# Target of rapamycin complex 2 subunit MAPKAP1 (Mapkap1), Rattus norvegicus [Q6AYF1]

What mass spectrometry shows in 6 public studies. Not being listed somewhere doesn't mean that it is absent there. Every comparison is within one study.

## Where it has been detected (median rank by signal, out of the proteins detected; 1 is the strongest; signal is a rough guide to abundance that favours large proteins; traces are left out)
spinal cord: no. 2300 of 5700 (2 studies, 1400 to 3200)
lateral septum: no. 2100 of 3800 (1 study)
heart: no. 3900 of 6700 (1 study)
neurointermediate lobe of pituitary: no. 5300 of 7800 (1 study)
INS-1E cells: no. 6900 of 10000 (1 study)

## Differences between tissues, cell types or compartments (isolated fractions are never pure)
Rattus norvegicus INS-1E cells; cytoplasm vs total lysate: 2.3x higher (n=3)